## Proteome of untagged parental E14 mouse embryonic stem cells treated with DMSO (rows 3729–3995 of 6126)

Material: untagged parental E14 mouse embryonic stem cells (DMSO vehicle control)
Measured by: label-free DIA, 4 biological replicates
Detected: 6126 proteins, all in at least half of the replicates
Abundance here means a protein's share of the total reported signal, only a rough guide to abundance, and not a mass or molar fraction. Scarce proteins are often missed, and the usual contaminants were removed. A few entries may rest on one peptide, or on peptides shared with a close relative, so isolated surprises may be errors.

Gene	Accession	Protein name	Abundance (ppm)	Found in
Coq9	Q8K1Z0	Ubiquinone biosynthesis protein COQ9, mitochondrial	13	4/4
Taf1	Q80UV9	Transcription initiation factor TFIID subunit 1	13	4/4
Palld	Q9ET54	Palladin	13	4/4
Cwc27	Q3TKY6	Spliceosome-associated protein CWC27 homolog	13	4/4
Hrob	Q32P12	Homologous recombination OB-fold protein	13	4/4
Mecp2	Q9Z2D6	Methyl-CpG-binding protein 2	13	4/4
Niban2	Q8R1F1	Protein Niban 2	13	4/4
Lemd2	Q6DVA0	LEM domain-containing protein 2	13	4/4
Tmco1	Q921L3	Calcium load-activated calcium channel	13	4/4
Cdc27	A2A6Q5	Cell division cycle protein 27 homolog	13	4/4
Yeats4	Q9CR11	YEATS domain-containing protein 4	13	4/4
Tcf20	Q9EPQ8	Transcription factor 20	13	4/4
Cisd3	B1AR13	CDGSH iron-sulfur domain-containing protein 3, mitochondrial	13	4/4
Chchd6	Q91VN4	MICOS complex subunit Mic25	13	4/4
Ccdc97	Q9DBT3	Coiled-coil domain-containing protein 97	13	4/4
Bag4	Q8CI61	BAG family molecular chaperone regulator 4	13	4/4
Gli2	Q0VGT2	Zinc finger protein GLI2	13	4/4
Heatr5a	Q5PRF0	HEAT repeat-containing protein 5A	13	4/4
Pip5k1c	O70161	Phosphatidylinositol 4-phosphate 5-kinase type-1 gamma	13	4/4
Gnas	P63094	Guanine nucleotide-binding protein G(s) subunit alpha isoforms short	13	4/4
Acsl4	Q9QUJ7	Long-chain-fatty-acid--CoA ligase 4	13	4/4
Tmem9	Q9CR23	Proton-transporting V-type ATPase complex assembly regulator TMEM9	13	4/4
Ndufa10	Q99LC3	NADH dehydrogenase [ubiquinone] 1 alpha subcomplex subunit 10, mitochondrial	13	4/4
Tango6	Q8C3S2	Transport and Golgi organization protein 6 homolog	13	4/4
Haus3	Q8QZX2	HAUS augmin-like complex subunit 3	13	4/4
Tnrc6c/Tnrc6a	Q3UHC0	Trinucleotide repeat-containing gene 6C protein	13	4/4
Kdm4c	Q8VCD7	Lysine-specific demethylase 4C	13	4/4
Acot8	P58137	Acyl-coenzyme A thioesterase 8	13	4/4
Tsr2	Q8C8T8	Pre-rRNA-processing protein TSR2 homolog	13	4/4
Trip6	Q9Z1Y4	Thyroid receptor-interacting protein 6	13	4/4
Ndufa8	Q9DCJ5	NADH dehydrogenase [ubiquinone] 1 alpha subcomplex subunit 8	13	4/4
Tsc2	Q61037	Tuberin	13	4/4
Imp3	Q921Y2	U3 small nucleolar ribonucleoprotein protein IMP3	13	4/4
Msantd2	Q6NZR2	Myb/SANT-like DNA-binding domain-containing protein 2	13	4/4
Isca2	Q9DCB8	Iron-sulfur cluster assembly 2 homolog, mitochondrial	13	4/4
Uqcc3	Q8K2T4	Ubiquinol-cytochrome-c reductase complex assembly factor 3	13	4/4
Rock1	P70335	Rho-associated protein kinase 1	13	4/4
Hmox2	O70252	Heme oxygenase 2	13	4/4
Gstp2	P46425	Glutathione S-transferase P 2	13	4/4
Bckdk	O55028	Branched-chain alpha-ketoacid dehydrogenase kinase	13	4/4
Mrpl42	Q9CPV3	Large ribosomal subunit protein mL42	13	4/4
Klc4	Q9DBS5	Kinesin light chain 4	13	4/4
Pdcd6	P12815	Programmed cell death protein 6	13	4/4
Cwf19l2	Q8BG79	CWF19-like protein 2	13	4/4
Mllt10	O54826	Protein AF-10	13	4/4
Fam83d	Q9D7I8	Protein FAM83D	13	4/4
Zmpste24	Q80W54	CAAX prenyl protease 1 homolog	13	4/4
Pank1	Q8K4K6	Pantothenate kinase 1	13	4/4
Crebbp	P45481	Histone lysine acetyltransferase CREBBP	13	4/4
Ssr4	Q62186	Translocon-associated protein subunit delta	13	4/4
Fyttd1	Q91Z49	UAP56-interacting factor	13	4/4
Rfx2	P48379	DNA-binding protein RFX2	13	4/4
Gpatch8	A2A6A1	G patch domain-containing protein 8	13	4/4
Carhsp1	Q9CR86	Calcium-regulated heat stable protein 1	13	4/4
Rnpc3	Q3UZ01	RNA-binding region-containing protein 3	13	4/4
Cd9	P40240	CD9 antigen	13	4/4
Gps2	Q921N8	G protein pathway suppressor 2	13	4/4
Sos1	Q62245	Son of sevenless homolog 1	13	4/4
Dhcr7	O88455	7-dehydrocholesterol reductase	13	4/4
Q3TTL0	Q3TTL0	Uncharacterized protein C3orf38 homolog	13	4/4
Orc4	O88708	Origin recognition complex subunit 4	13	4/4
Abcc4	E9Q236	ATP-binding cassette sub-family C member 4	13	4/4
Ppp3cb	P48453	Serine/threonine-protein phosphatase 2B catalytic subunit beta isoform	13	4/4
Dapk3	O54784	Death-associated protein kinase 3	13	4/4
Csnk1g2	Q8BVP5	Casein kinase I isoform gamma-2	13	4/4
Mnt	O08789	Max-binding protein MNT	13	4/4
Polr2h	Q923G2	DNA-directed RNA polymerases I, II, and III subunit RPABC3	13	4/4
Magi1	Q6RHR9	Membrane-associated guanylate kinase, WW and PDZ domain-containing protein 1	13	4/4
Tle4	Q62441	Transducin-like enhancer protein 4	13	4/4
Washc5	Q8C2E7	WASH complex subunit 5	13	4/4
Tmem201	A2A8U2	Transmembrane protein 201	12	3/4
Cog8	Q9JJA2	Conserved oligomeric Golgi complex subunit 8	12	4/4
Ccdc66	Q6NS45	Coiled-coil domain-containing protein 66	12	4/4
Cog4	Q8R1U1	Conserved oligomeric Golgi complex subunit 4	12	4/4
Prim1	P20664	DNA primase small subunit	12	4/4
Pelo	Q80X73	Protein pelota homolog	12	4/4
Ankrd10	Q99LW0	Ankyrin repeat domain-containing protein 10	12	4/4
Gcc2	Q8CHG3	GRIP and coiled-coil domain-containing protein 2	12	4/4
Nradd	Q8CJ26	Death domain-containing membrane protein NRADD	12	4/4
Ndc1	Q8VCB1	Nucleoporin NDC1	12	4/4
Myo10	F8VQB6	Unconventional myosin-X	12	4/4
Fhod1	Q6P9Q4	FH1/FH2 domain-containing protein 1	12	4/4
Pop4	Q9CR08	Ribonuclease P protein subunit p29	12	4/4
Polr2m	Q6P6I6	DNA-directed RNA polymerase II subunit GRINL1A	12	4/4
Cdkn1a	P39689	Cyclin-dependent kinase inhibitor 1	12	4/4
Triap1	Q9D8Z2	TP53-regulated inhibitor of apoptosis 1	12	4/4
Dcaf7	P61963	DDB1- and CUL4-associated factor 7	12	4/4
Pagr1a	Q99L02	PAXIP1-associated glutamate-rich protein 1A	12	4/4
Ptgr2	Q8VDQ1	Prostaglandin reductase 2	12	4/4
Mybl2	P48972	Myb-related protein B	12	4/4
Rabl6	Q5U3K5	Rab-like protein 6	12	4/4
Smg7	Q5RJH6	Nonsense-mediated mRNA decay factor SMG7	12	4/4
Rab1b	Q9D1G1	Ras-related protein Rab-1B	12	4/4
Ncapd3	Q6ZQK0	Condensin-2 complex subunit D3	12	4/4
Commd9	Q8K2Q0	COMM domain-containing protein 9	12	4/4
Adat1	Q9JHI2	tRNA-specific adenosine deaminase 1	12	4/4
Gabpb1	Q00420	GA-binding protein subunit beta-1	12	4/4
Qprt	Q91X91	Nicotinate-nucleotide pyrophosphorylase [carboxylating]	12	4/4
Tmed5	Q9CXE7	Transmembrane emp24 domain-containing protein 5	12	4/4
Tjap1	Q9DCD5	Tight junction-associated protein 1	12	4/4
Orc3	Q9JK30	Origin recognition complex subunit 3	12	4/4
Tubgcp6	G5E8P0	Gamma-tubulin complex component 6	12	4/4
Scoc	Q78YZ6	Short coiled-coil protein	12	4/4
Dgcr8	Q9EQM6	Microprocessor complex subunit DGCR8	12	4/4
Tomm22	Q9CPQ3	Mitochondrial import receptor subunit TOM22 homolog	12	4/4
Hbs1l	Q69ZS7	HBS1-like protein	12	4/4
Adat3	Q6PAT0	Probable inactive tRNA-specific adenosine deaminase-like protein 3	12	4/4
Znf473	Q8BI67	Zinc finger protein 473 homolog	12	4/4
Ykt6	Q9CQW1	Synaptobrevin homolog YKT6	12	4/4
Mtmr2	Q9Z2D1	Phosphatidylinositol-3,5-bisphosphate 3-phosphatase MTMR2	12	4/4
Ankmy2	Q3TPE9	Ankyrin repeat and MYND domain-containing protein 2	12	4/4
Cnnm2	Q3TWN3	Metal transporter CNNM2	12	4/4
Akap9	Q70FJ1	A-kinase anchor protein 9	12	4/4
Znf609	Q8BZ47	Zinc finger protein 609	12	4/4
Zng1	Q8VEH6	Zinc-regulated GTPase metalloprotein activator 1	12	4/4
Lpcat1	Q3TFD2	Lysophosphatidylcholine acyltransferase 1	12	4/4
Jakmip3	Q5DTN8	Janus kinase and microtubule-interacting protein 3	12	4/4
Rufy3	Q9D394	Protein RUFY3	12	4/4
Spg21	Q9CQC8	Maspardin	12	4/4
Dgat1	Q9Z2A7	Diacylglycerol O-acyltransferase 1	12	4/4
Jmjd1c	Q69ZK6	Probable JmjC domain-containing histone demethylation protein 2C	12	4/4
Chmp6	P0C0A3	Charged multivesicular body protein 6	12	4/4
Gpatch11	Q3UFS4	G patch domain-containing protein 11	12	4/4
Dlgap4	B1AZP2	Disks large-associated protein 4	12	4/4
Mast3	Q3U214	Microtubule-associated serine/threonine-protein kinase 3	12	4/4
Map3k3	Q61084	Mitogen-activated protein kinase kinase kinase 3	12	4/4
Pecam1	Q08481	Platelet endothelial cell adhesion molecule	12	4/4
Slc27a1	Q60714	Long-chain fatty acid transport protein 1	12	4/4
Naxd	Q9CZ42	ATP-dependent (S)-NAD(P)H-hydrate dehydratase	12	4/4
Trappc12	Q8K2L8	Trafficking protein particle complex subunit 12	12	4/4
Mrpl57	Q9CQF8	Large ribosomal subunit protein mL63	12	4/4
Psmg4	P0C7N9	Proteasome assembly chaperone 4	12	4/4
Impdh1	P50096	Inosine-5'-monophosphate dehydrogenase 1	12	4/4
Phrf1	A6H619	PHD and RING finger domain-containing protein 1	12	4/4
Flot2	Q60634	Flotillin-2	12	4/4
Wdr4	Q9EP82	tRNA (guanine-N(7)-)-methyltransferase non-catalytic subunit WDR4	12	4/4
Stk35	Q80ZW0	Serine/threonine-protein kinase 35	12	4/4
Sp1	O89090	Transcription factor Sp1	12	4/4
Cybc1	Q3TYS2	Cytochrome b-245 chaperone 1	12	4/4
Qrsl1	Q9CZN8	Glutamyl-tRNA(Gln) amidotransferase subunit A, mitochondrial	12	4/4
Taf6l	Q8R2K4	TAF6-like RNA polymerase II p300/CBP-associated factor-associated factor 65 kDa subunit 6L	12	4/4
Ascc1	Q9D8Z1	Activating signal cointegrator 1 complex subunit 1	12	4/4
Erlin1	Q91X78	Erlin-1	12	4/4
Mark4	Q8CIP4	MAP/microtubule affinity-regulating kinase 4	12	4/4
Gemin7	Q9CWY4	Gem-associated protein 7	12	4/4
Khdc3	Q9CWU5	KH domain-containing protein 3	12	4/4
Usp16	Q99LG0	Ubiquitin carboxyl-terminal hydrolase 16	12	4/4
Zmiz2	Q8CIE2	Zinc finger MIZ domain-containing protein 2	12	4/4
Gosr2	O35166	Golgi SNAP receptor complex member 2	12	4/4
Pdcl	Q9DBX2	Phosducin-like protein	12	4/4
Dock7	Q8R1A4	Dedicator of cytokinesis protein 7	12	4/4
Ptpn12	P35831	Tyrosine-protein phosphatase non-receptor type 12	12	4/4
Elf2	Q9JHC9	ETS-related transcription factor Elf-2	12	4/4
Nkiras2	Q9CR56	NF-kappa-B inhibitor-interacting Ras-like protein 2	12	4/4
Timm23	Q9WTQ8	Mitochondrial import inner membrane translocase subunit Tim23	12	4/4
Auts2	A0A087WPF7	Autism susceptibility gene 2 protein homolog	12	4/4
Zscan26	Q5RJ54	Zinc finger and SCAN domain-containing protein 26	12	4/4
Nfya	P23708	Nuclear transcription factor Y subunit alpha	12	4/4
Nepro	Q8R2U2	Nucleolus and neural progenitor protein	12	4/4
Epha2	Q03145	Ephrin type-A receptor 2	12	4/4
Ntpcr	Q9CQA9	Cancer-related nucleoside-triphosphatase homolog	12	4/4
Strip1	Q8C079	Striatin-interacting protein 1	12	4/4
Scaf1	Q5U4C3	Splicing factor, arginine/serine-rich 19	12	4/4
Itga3	Q62470	Integrin alpha-3	12	4/4
Emc10	Q3TAS6	ER membrane protein complex subunit 10	12	4/4
Fhl1	P97447	Four and a half LIM domains protein 1	12	4/4
Tsen34	Q8BMZ5	tRNA-splicing endonuclease subunit Sen34	12	4/4
Aldh3a2	P47740	Aldehyde dehydrogenase family 3 member A2	12	4/4
Agfg2	Q80WC7	Arf-GAP domain and FG repeat-containing protein 2	12	4/4
Commd5	Q8R395	COMM domain-containing protein 5	12	4/4
Irx5	Q9JKQ4	Iroquois-class homeodomain protein IRX-5	12	4/4
Cript	O70333	Cysteine-rich PDZ-binding protein	12	4/4
Mtres1	Q9CQF4	Mitochondrial transcription rescue factor 1	12	4/4
Dcp2	Q9CYC6	m7GpppN-mRNA hydrolase	12	4/4
Wwc2	Q6NXJ0	Protein WWC2	12	4/4
Arnt	P53762	Aryl hydrocarbon receptor nuclear translocator	12	4/4
Q5EBG8	Q5EBG8	Uncharacterized protein C1orf50 homolog	12	4/4
Rock2	P70336	Rho-associated protein kinase 2	12	4/4
Vps72	Q62481	Vacuolar protein sorting-associated protein 72 homolog	12	4/4
Pcyt2	Q922E4	Ethanolamine-phosphate cytidylyltransferase	12	4/4
Calcoco1	Q8CGU1	Calcium-binding and coiled-coil domain-containing protein 1	12	4/4
Selenof	Q9ERR7	Selenoprotein F	12	4/4
Psmd10	Q9Z2X2	26S proteasome non-ATPase regulatory subunit 10	11	4/4
Thg1l	Q9CY52	Probable tRNA(His) guanylyltransferase	11	4/4
Sipa1l2	Q80TE4	Signal-induced proliferation-associated 1-like protein 2	11	4/4
Hp1bp3	Q3TEA8	Heterochromatin protein 1-binding protein 3	11	4/4
Mmtag2	Q99LX5	Multiple myeloma tumor-associated protein 2 homolog	11	4/4
Mrps25	Q9D125	Small ribosomal subunit protein mS25	11	4/4
Ripk1	Q60855	Receptor-interacting serine/threonine-protein kinase 1	11	4/4
Cask	O70589	Peripheral plasma membrane protein CASK	11	4/4
Prdm10	Q3UTQ7	PR domain zinc finger protein 10	11	4/4
Cdk7	Q03147	Cyclin-dependent kinase 7	11	4/4
Yif1b	Q9CX30	Protein YIF1B	11	4/4
Ppp4r3b	Q922R5	Serine/threonine-protein phosphatase 4 regulatory subunit 3B	11	4/4
Abitram	Q80ZQ9	Protein Abitram	11	4/4
Rtf2	Q99K95	Replication termination factor 2	11	4/4
Cilk1	Q9JKV2	Serine/threonine-protein kinase ICK	11	4/4
Itgb3bp	Q9CQ82	Centromere protein R	11	4/4
Galm	Q8K157	Galactose mutarotase	11	4/4
Kansl3	A2RSY1	KAT8 regulatory NSL complex subunit 3	11	4/4
Cbfa2t2	O70374	Protein CBFA2T2	11	4/4
Zbtb8os	Q505B7	Protein archease	11	4/4
Mocs2	Q9Z224	Molybdopterin synthase sulfur carrier subunit	11	3/4
Cep85	Q8BMK0	Centrosomal protein of 85 kDa	11	4/4
Smap1	Q91VZ6	Stromal membrane-associated protein 1	11	4/4
Gcfc2	Q8BKT3	Intron Large complex component GCFC2	11	4/4
Mrtfb/Mrtfa	P59759	Myocardin-related transcription factor B	11	4/4
Pisd	Q8BSF4	Phosphatidylserine decarboxylase proenzyme, mitochondrial	11	4/4
Adprh	P54923	ADP-ribosylhydrolase ARH1	11	4/4
Mmgt1	Q8K273	ER membrane protein complex subunit 5	11	4/4
Rab11fip5	Q8R361	Rab11 family-interacting protein 5	11	4/4
Znf148	Q61624	Zinc finger protein 148	11	4/4
Rad54l2	Q99NG0	Helicase ARIP4	11	4/4
Igfbp2	P47877	Insulin-like growth factor-binding protein 2	11	4/4
Med15	Q924H2	Mediator of RNA polymerase II transcription subunit 15	11	4/4
Rnf214	Q8BFU3	RING finger protein 214	11	4/4
Shroom2	A2ALU4	Protein Shroom2	11	4/4
Aco1	P28271	Cytoplasmic aconitate hydratase	11	4/4
Drg2	Q9QXB9	Developmentally-regulated GTP-binding protein 2	11	4/4
Znf143	O70230	Zinc finger protein 143	11	4/4
Dennd4c	A6H8H2	DENN domain-containing protein 4C	11	4/4
Pole	Q9WVF7	DNA polymerase epsilon catalytic subunit A	11	4/4
Aplf	Q9D842	Aprataxin and PNK-like factor	11	4/4
Mrpl19	Q9D338	Large ribosomal subunit protein bL19m	11	4/4
Fanca	Q9JL70	Fanconi anemia group A protein homolog	11	4/4
Hras	Q61411	GTPase HRas	11	4/4
Eno2	P17183	Gamma-enolase	11	4/4
Ptpn1	P35821	Tyrosine-protein phosphatase non-receptor type 1	11	4/4
Crip2	Q9DCT8	Cysteine-rich protein 2	11	4/4
Brat1	Q8C3R1	Integrator complex assembly factor BRAT1	11	4/4
Brox	Q8K2Q7	BRO1 domain-containing protein BROX	11	3/4
Cdk16	Q04735	Cyclin-dependent kinase 16	11	4/4
Snapin	Q9Z266	SNARE-associated protein Snapin	11	4/4
Cep164	Q5DU05	Centrosomal protein of 164 kDa	11	4/4
Q9CRC3	Q9CRC3	UPF0235 protein C15orf40 homolog	11	4/4
Tcf3	P15806	Transcription factor E2-alpha	11	4/4
Tonsl	Q6NZL6	Tonsoku-like protein	11	4/4
Dtd2	Q8BHA3	D-aminoacyl-tRNA deacylase 2	11	4/4
Tbc1d10a	P58802	TBC1 domain family member 10A	11	4/4
Mitd1	Q8VDV8	MIT domain-containing protein 1	11	4/4
Surf4	Q64310	Surfeit locus protein 4	11	3/4
Cog6	Q8R3I3	Conserved oligomeric Golgi complex subunit 6	11	3/4
Phf20	Q8BLG0	PHD finger protein 20	11	4/4
Ccdc88c	Q6VGS5	Protein Daple	11	4/4
Relch	Q148V7	RAB11-binding protein RELCH	11	4/4
Ss18	Q62280	Protein SSXT	11	4/4
Trappc5	Q9CQA1	Trafficking protein particle complex subunit 5	11	4/4
Gpatch1	Q9DBM1	G patch domain-containing protein 1	11	4/4
Cnn2	Q08093	Calponin-2	11	4/4
Bin2	D3Z6Q9	Bridging integrator 2	11	4/4
Mea1	Q64327	Male-enhanced antigen 1	11	4/4
Iah1	Q9DB29	Isoamyl acetate-hydrolyzing esterase 1 homolog	11	4/4
Khdc4	Q3TCX3	KH homology domain-containing protein 4	11	4/4
Cep131	Q62036	Centrosomal protein of 131 kDa	11	4/4
Aga	Q64191	N(4)-(beta-N-acetylglucosaminyl)-L-asparaginase	11	4/4
Zik1	Q80YP6	Zinc finger protein interacting with ribonucleoprotein K	11	4/4
Cdc42se2	Q8BGH7	CDC42 small effector protein 2	11	4/4
Med6	Q921D4	Mediator of RNA polymerase II transcription subunit 6	11	4/4
Prkcd	P28867	Protein kinase C delta type	11	4/4
Maco1	Q7TQE6	Macoilin	11	4/4
Sirt6	P59941	NAD-dependent protein deacylase sirtuin-6	11	4/4
Gmeb1	Q9JL60	Glucocorticoid modulatory element-binding protein 1	11	4/4
Borcs7	Q9CRC6	BLOC-1-related complex subunit 7	11	4/4
Ubn2	Q80WC1	Ubinuclein-2	11	4/4
Smarcc2	Q6PDG5	SWI/SNF complex subunit SMARCC2	11	4/4
Rbms1	Q91W59	RNA-binding motif, single-stranded-interacting protein 1	11	4/4
Etv6	P97360	Transcription factor ETV6	11	4/4